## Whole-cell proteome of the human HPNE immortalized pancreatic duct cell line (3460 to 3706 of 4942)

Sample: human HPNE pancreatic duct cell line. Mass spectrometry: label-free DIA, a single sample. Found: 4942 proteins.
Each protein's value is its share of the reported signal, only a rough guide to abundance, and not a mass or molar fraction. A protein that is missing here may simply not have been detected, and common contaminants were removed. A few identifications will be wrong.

GPC1 (Glypican-1): 9 ppm; TAOK1 (Serine/threonine-protein kinase TAO1): 9 ppm; PACSIN3 (Protein kinase C and casein kinase substrate in neurons protein 3): 9 ppm; GEMIN8 (Gem-associated protein 8): 9 ppm; MMAB (Corrinoid adenosyltransferase MMAB): 8.9 ppm; SYVN1 (E3 ubiquitin-protein ligase synoviolin): 8.9 ppm; AASS (Alpha-aminoadipic semialdehyde synthase, mitochondrial): 8.9 ppm; UBE4B (Ubiquitin conjugation factor E4 B): 8.9 ppm; RANBP9 (Ran-binding protein 9): 8.9 ppm.
DNAJC5 (DnaJ homolog subfamily C member 5): 8.9 ppm; SARG (Specifically androgen-regulated gene protein): 8.9 ppm; VTI1B (Vesicle transport through interaction with t-SNAREs homolog 1B): 8.9 ppm; HMMR (Hyaluronan mediated motility receptor): 8.9 ppm; TRADD (Tumor necrosis factor receptor type 1-associated DEATH domain protein): 8.9 ppm; NARS2 (Asparaginyl-tRNA synthetase): 8.9 ppm; COMMD9 (COMM domain-containing protein 9): 8.9 ppm; XIAP (E3 ubiquitin-protein ligase XIAP): 8.8 ppm; TRAPPC1 (Trafficking protein particle complex subunit 1): 8.8 ppm.
EML2 (Echinoderm microtubule-associated protein-like 2): 8.8 ppm; FAM20B (Glycosaminoglycan xylosylkinase): 8.8 ppm; YTHDF1 (YTH domain-containing family protein 1): 8.8 ppm; RNF181 (E3 ubiquitin-protein ligase RNF181): 8.8 ppm; LRRC8C (Volume-regulated anion channel subunit LRRC8C): 8.8 ppm; PRC1 (Protein regulator of cytokinesis 1): 8.8 ppm; TST (Thiosulfate sulfurtransferase): 8.8 ppm; FAM83H (Protein FAM83H): 8.8 ppm; ARMT1 (Damage-control phosphatase ARMT1): 8.8 ppm.
PLEKHA5 (Pleckstrin homology domain-containing family A member 5): 8.8 ppm; NFXL1 (NF-X1-type zinc finger protein NFXL1): 8.8 ppm; TIMP1 (Metalloproteinase inhibitor 1): 8.7 ppm; ALG6 (Dolichyl pyrophosphate Man9GlcNAc2 alpha-1,3-glucosyltransferase): 8.7 ppm; KNTC1 (Kinetochore-associated protein 1): 8.7 ppm; PATL1 (Protein PAT1 homolog 1): 8.7 ppm; ANO6 (Anoctamin-6): 8.7 ppm; DOCK5 (Dedicator of cytokinesis protein 5): 8.7 ppm; AKT2 (RAC-beta serine/threonine-protein kinase): 8.7 ppm.
SHPK (Sedoheptulokinase): 8.7 ppm; TRIAP1 (TP53-regulated inhibitor of apoptosis 1): 8.7 ppm; VPS26C (Vacuolar protein sorting-associated protein 26C): 8.7 ppm; TELO2 (Telomere length regulation protein TEL2 homolog): 8.7 ppm; TSC22D4 (TSC22 domain family protein 4): 8.7 ppm; VPS11 (Vacuolar protein sorting-associated protein 11 homolog): 8.7 ppm; RPRD1A (Regulation of nuclear pre-mRNA domain-containing protein 1A): 8.7 ppm; BIRC6 (Dual E2 ubiquitin-conjugating enzyme/E3 ubiquitin-protein ligase BIRC6): 8.7 ppm; DCBLD2 (Discoidin, CUB and LCCL domain-containing protein 2): 8.6 ppm.
MRPS6 (Small ribosomal subunit protein bS6m): 8.6 ppm; GM2A (Ganglioside GM2 activator): 8.6 ppm; VPS33A (Vacuolar protein sorting-associated protein 33A): 8.6 ppm; PPP1R10 (Serine/threonine-protein phosphatase 1 regulatory subunit 10): 8.6 ppm; PPIP5K2 (Inositol hexakisphosphate and diphosphoinositol-pentakisphosphate kinase 2): 8.6 ppm; BICDL2 (BICD family-like cargo adapter 2): 8.6 ppm; AKAP1 (A-kinase anchor protein 1, mitochondrial): 8.6 ppm; BCKDHB (2-oxoisovalerate dehydrogenase subunit beta, mitochondrial): 8.6 ppm; TRIM26 (Tripartite motif-containing protein 26): 8.6 ppm.
UBQLN4 (Ubiquilin-4): 8.6 ppm; ARHGAP12 (Rho GTPase-activating protein 12): 8.6 ppm; CNPY4 (Protein canopy homolog 4): 8.6 ppm; ABCB7 (Iron-sulfur clusters transporter ABCB7, mitochondrial): 8.6 ppm; KIAA1217 (Sickle tail protein homolog): 8.5 ppm; GTF2B (Transcription initiation factor IIB): 8.5 ppm; TFIP11 (Tuftelin-interacting protein 11): 8.5 ppm; CTTNBP2NL (CTTNBP2 N-terminal-like protein): 8.5 ppm; PPP2R5C (Serine/threonine-protein phosphatase 2A 56 kDa regulatory subunit gamma isoform): 8.5 ppm.
SPAG5 (Sperm-associated antigen 5): 8.5 ppm; DOCK11 (Dedicator of cytokinesis protein 11): 8.5 ppm; PAM16 (Mitochondrial import inner membrane translocase subunit TIM16): 8.5 ppm; FOXK2 (Forkhead box protein K2): 8.5 ppm; L3HYPDH (Trans-3-hydroxy-L-proline dehydratase): 8.5 ppm; TEAD1 (Transcriptional enhancer factor TEF-1): 8.5 ppm; TRIP4 (Activating signal cointegrator 1): 8.5 ppm; MRPL27 (Large ribosomal subunit protein bL27m): 8.5 ppm; C4A (Complement C4-A): 8.4 ppm.
HCLS1 (Hematopoietic lineage cell-specific protein): 8.4 ppm; SLC4A1AP (Kanadaptin): 8.4 ppm; CD82 (CD82 antigen): 8.4 ppm; GIT2 (ARF GTPase-activating protein GIT2): 8.4 ppm; NECAP1 (Adaptin ear-binding coat-associated protein 1): 8.4 ppm; URB2 (Unhealthy ribosome biogenesis protein 2 homolog): 8.4 ppm; POGZ (Pogo transposable element with ZNF domain): 8.4 ppm; ITGB4 (Integrin beta-4): 8.4 ppm; POLR1G (DNA-directed RNA polymerase I subunit RPA34): 8.3 ppm.
DNMBP (Dynamin-binding protein): 8.3 ppm; ORC4 (Origin recognition complex subunit 4): 8.3 ppm; ITGB5 (Integrin beta-5): 8.3 ppm; CBL (E3 ubiquitin-protein ligase CBL): 8.3 ppm; COQ5 (2-methoxy-6-polyprenyl-1,4-benzoquinol methylase, mitochondrial): 8.3 ppm; NELFE (Negative elongation factor E): 8.3 ppm; RIDA (2-iminobutanoate/2-iminopropanoate deaminase): 8.3 ppm; HDGFL3 (Hepatoma-derived growth factor-related protein 3): 8.3 ppm; COG4 (Conserved oligomeric Golgi complex subunit 4): 8.3 ppm.
FYCO1 (FYVE and coiled-coil domain-containing protein 1): 8.3 ppm; OAS1 (2'-5'-oligoadenylate synthase 1): 8.3 ppm; IMP4 (U3 small nucleolar ribonucleoprotein protein IMP4): 8.3 ppm; GTPBP10 (GTP-binding protein 10): 8.3 ppm; FAM210A (Protein FAM210A): 8.3 ppm; MKRN2 (E3 ubiquitin-protein ligase makorin-2): 8.3 ppm; BOD1L1 (Biorientation of chromosomes in cell division protein 1-like 1): 8.3 ppm; ARFIP2 (Arfaptin-2): 8.3 ppm; RABEPK (Rab9 effector protein with kelch motifs): 8.2 ppm.
LMAN2L (VIP36-like protein): 8.2 ppm; LAD1 (Ladinin-1): 8.2 ppm; TXNRD2 (Thioredoxin reductase 2, mitochondrial): 8.2 ppm; MRPL53 (Large ribosomal subunit protein mL53): 8.2 ppm; EPHB2 (Ephrin type-B receptor 2): 8.1 ppm; EIF2AK4 (eIF-2-alpha kinase GCN2): 8.1 ppm; CCNT1 (Cyclin-T1): 8.1 ppm; ATPAF2 (ATP synthase mitochondrial F1 complex assembly factor 2): 8.1 ppm; NEK9 (Serine/threonine-protein kinase Nek9): 8.1 ppm.
NIPBL (Nipped-B-like protein): 8 ppm; POLA2 (DNA polymerase alpha subunit B): 8 ppm; THG1L (Probable tRNA(His) guanylyltransferase): 8 ppm; LPCAT3 (Lysophospholipid acyltransferase 5): 8 ppm; ATXN3 (Ataxin-3): 8 ppm; ERAL1 (GTPase Era, mitochondrial): 8 ppm; ZMYND8 (MYND-type zinc finger-containing chromatin reader ZMYND8): 8 ppm; CMC2 (COX assembly mitochondrial protein 2 homolog): 8 ppm; FANCD2 (Fanconi anemia group D2 protein): 8 ppm.
NOM1 (Nucleolar MIF4G domain-containing protein 1): 8 ppm; NECTIN2 (Nectin-2): 8 ppm; ATG16L1 (Autophagy-related protein 16-1): 8 ppm; FAHD2A (Oxaloacetate tautomerase FAHD2A, mitochondrial): 8 ppm; RAB27B (Ras-related protein Rab-27B): 8 ppm; SRPK2 (SRSF protein kinase 2): 8 ppm; RNASEH2B (Ribonuclease H2 subunit B): 7.9 ppm; MRPL41 (Large ribosomal subunit protein mL41): 7.9 ppm; THADA (tRNA (32-2'-O)-methyltransferase regulator THADA): 7.9 ppm.
MRPL33 (Large ribosomal subunit protein bL33m): 7.9 ppm; VIPAS39 (Spermatogenesis-defective protein 39 homolog): 7.9 ppm; ROCK1 (Rho-associated protein kinase 1): 7.9 ppm; RPE (Ribulose-phosphate 3-epimerase): 7.9 ppm; DHODH (Dihydroorotate dehydrogenase (quinone), mitochondrial): 7.9 ppm; TMEM97 (Sigma intracellular receptor 2): 7.9 ppm; CENPB (Major centromere autoantigen B): 7.9 ppm; BPGM (Bisphosphoglycerate mutase): 7.9 ppm; CDK6 (Cyclin-dependent kinase 6): 7.9 ppm.
MRPS24 (Small ribosomal subunit protein uS3m): 7.8 ppm; SLC33A1 (Acetyl-coenzyme A transporter 1): 7.8 ppm; NDUFA6 (NADH dehydrogenase [ubiquinone] 1 alpha subcomplex subunit 6): 7.8 ppm; PRKAB1 (5'-AMP-activated protein kinase subunit beta-1): 7.8 ppm; NOP9 (Nucleolar protein 9): 7.8 ppm; YES1 (Tyrosine-protein kinase Yes): 7.8 ppm; APOOL (MICOS complex subunit MIC27): 7.8 ppm; FERMT1 (Fermitin family homolog 1): 7.8 ppm; ZC3H11A (Zinc finger CCCH domain-containing protein 11A): 7.8 ppm.
CAMK2G (Calcium/calmodulin-dependent protein kinase type II subunit gamma): 7.8 ppm; AAK1 (AP2-associated protein kinase 1): 7.8 ppm; PLA2G4A (Cytosolic phospholipase A2): 7.8 ppm; WDR48 (WD repeat-containing protein 48): 7.8 ppm; EMC4 (ER membrane protein complex subunit 4): 7.7 ppm; JUN (Transcription factor Jun): 7.7 ppm; RBM42 (RNA-binding protein 42): 7.7 ppm; MAP3K20 (Mitogen-activated protein kinase kinase kinase 20): 7.7 ppm; ACAA2 (3-ketoacyl-CoA thiolase, mitochondrial): 7.7 ppm.
RAB5A (Ras-related protein Rab-5A): 7.7 ppm; BRK1 (Protein BRICK1): 7.7 ppm; DLGAP5 (Disks large-associated protein 5): 7.7 ppm; DAPK3 (Death-associated protein kinase 3): 7.7 ppm; CNOT2 (CCR4-NOT transcription complex subunit 2): 7.7 ppm; WASL (Actin nucleation-promoting factor WASL): 7.6 ppm; RIN1 (Ras and Rab interactor 1): 7.6 ppm; NFU1 (NFU1 iron-sulfur cluster scaffold homolog, mitochondrial): 7.6 ppm; MRPL43 (Large ribosomal subunit protein mL43): 7.6 ppm.
NAA20 (N-alpha-acetyltransferase 20): 7.6 ppm; PLBD2 (Putative phospholipase B-like 2): 7.6 ppm; PHIP (PH-interacting protein): 7.6 ppm; EVPL (Envoplakin): 7.6 ppm; ACADS (Short-chain specific acyl-CoA dehydrogenase, mitochondrial): 7.6 ppm; TMEM209 (Transmembrane protein 209): 7.6 ppm; SCYL2 (SCY1-like protein 2): 7.5 ppm; MINPP1 (Multiple inositol polyphosphate phosphatase 1): 7.5 ppm; KIF3B (Kinesin-like protein KIF3B): 7.5 ppm.
MTA3 (Metastasis-associated protein MTA3): 7.5 ppm; SLC25A32 (Solute carrier family 25 member 32): 7.5 ppm; GSTM2 (Glutathione S-transferase Mu 2): 7.5 ppm; YTHDC2 (3'-5' RNA helicase YTHDC2): 7.5 ppm; MRPL40 (Large ribosomal subunit protein mL40): 7.5 ppm; STRBP (Spermatid perinuclear RNA-binding protein): 7.5 ppm; PAAF1 (Proteasomal ATPase-associated factor 1): 7.5 ppm; TMUB1 (Transmembrane and ubiquitin-like domain-containing protein 1): 7.5 ppm; CHCHD6 (MICOS complex subunit MIC25): 7.5 ppm.
FUT8 (Alpha-(1,6)-fucosyltransferase): 7.5 ppm; LIMCH1 (LIM and calponin homology domains-containing protein 1): 7.5 ppm; TUBGCP3 (Gamma-tubulin complex component 3): 7.4 ppm; MRPL55 (Large ribosomal subunit protein mL55): 7.4 ppm; PHC2 (Polyhomeotic-like protein 2): 7.4 ppm; CIT (Citron Rho-interacting kinase): 7.4 ppm; NDE1 (Nuclear distribution protein nudE homolog 1): 7.4 ppm; SNUPN (Snurportin-1): 7.4 ppm; WDR4 (tRNA (guanine-N(7)-)-methyltransferase non-catalytic subunit WDR4): 7.4 ppm.
ABCB10 (ATP-binding cassette sub-family B member 10, mitochondrial): 7.4 ppm; CASP1 (Caspase-1): 7.4 ppm; MRPL23 (Large ribosomal subunit protein uL23m): 7.4 ppm; RNF114 (E3 ubiquitin-protein ligase RNF114): 7.4 ppm; RCOR1 (REST corepressor 1): 7.4 ppm; ALG3 (Dol-P-Man:Man(5)GlcNAc(2)-PP-Dol alpha-1,3-mannosyltransferase): 7.4 ppm; EOGT (EGF domain-specific O-linked N-acetylglucosamine transferase): 7.4 ppm; SNX4 (Sorting nexin-4): 7.4 ppm; SLC20A2 (Sodium-dependent phosphate transporter 2): 7.3 ppm.
KIF14 (Kinesin-like protein KIF14): 7.3 ppm; USP8 (Ubiquitin carboxyl-terminal hydrolase 8): 7.3 ppm; ZMIZ1 (Zinc finger MIZ domain-containing protein 1): 7.3 ppm; ALG2 (Alpha-1,3/1,6-mannosyltransferase ALG2): 7.3 ppm; AKAP13 (A-kinase anchor protein 13): 7.3 ppm; UPP1 (Uridine phosphorylase 1): 7.3 ppm; STAG1 (Cohesin subunit SA-1): 7.3 ppm; LRRC57 (Leucine-rich repeat-containing protein 57): 7.3 ppm; COG5 (Conserved oligomeric Golgi complex subunit 5): 7.3 ppm.
MRPL28 (Large ribosomal subunit protein bL28m): 7.2 ppm; AGTRAP (Type-1 angiotensin II receptor-associated protein): 7.2 ppm; STAG2 (Cohesin subunit SA-2): 7.2 ppm; B3GAT3 (Galactosylgalactosylxylosylprotein 3-beta-glucuronosyltransferase 3): 7.2 ppm; SULT1A1 (Sulfotransferase 1A1): 7.1 ppm; DENND10P1 (Putative DENN domain-containing protein 10 B): 7.1 ppm; VPS37B (Vacuolar protein sorting-associated protein 37B): 7.1 ppm; SQLE (Squalene monooxygenase): 7.1 ppm; AATF (Protein AATF): 7.1 ppm.
VPS13C (Intermembrane lipid transfer protein VPS13C): 7.1 ppm; HDDC2 (5'-deoxynucleotidase HDDC2): 7.1 ppm; LAMC2 (Laminin subunit gamma-2): 7.1 ppm; SUZ12 (Polycomb protein SUZ12): 7.1 ppm; ANKRD50 (Ankyrin repeat domain-containing protein 50): 7.1 ppm; MRPL50 (Large ribosomal subunit protein mL50): 7.1 ppm; ITGB3 (Integrin beta-3): 7.1 ppm; REXO4 (RNA exonuclease 4): 7.1 ppm; GPATCH4 (G patch domain-containing protein 4): 7.1 ppm.
WTAP (Pre-mRNA-splicing regulator WTAP): 7 ppm; CHMP6 (Charged multivesicular body protein 6): 7 ppm; PALS2 (Protein PALS2): 7 ppm; FXN (Frataxin, mitochondrial): 7 ppm; WIPI2 (WD repeat domain phosphoinositide-interacting protein 2): 7 ppm; IVNS1ABP (Influenza virus NS1A-binding protein): 7 ppm; WDR70 (WD repeat-containing protein 70): 7 ppm; POLR2F (DNA-directed RNA polymerases I, II, and III subunit RPABC2): 7 ppm; IGFBP7 (Insulin-like growth factor-binding protein 7): 6.9 ppm.
HDHD2 (Haloacid dehalogenase-like hydrolase domain-containing protein 2): 6.9 ppm; TAOK3 (Serine/threonine-protein kinase TAO3): 6.9 ppm; PLEKHA1 (Pleckstrin homology domain-containing family A member 1): 6.9 ppm; UQCC2 (Ubiquinol-cytochrome c reductase complex assembly factor 2): 6.9 ppm; NACC1 (Nucleus accumbens-associated protein 1): 6.9 ppm; SCAF1 (Splicing factor, arginine/serine-rich 19): 6.9 ppm; PRXL2A (Peroxiredoxin-like 2A): 6.9 ppm; KCTD12 (BTB/POZ domain-containing protein KCTD12): 6.9 ppm; LSM14A (Protein LSM14 homolog A): 6.9 ppm.
POP7 (Ribonuclease P protein subunit p20): 6.9 ppm; KNOP1 (Lysine-rich nucleolar protein 1): 6.8 ppm; KNSTRN (Small kinetochore-associated protein): 6.8 ppm; CTSS (Cathepsin S): 6.8 ppm.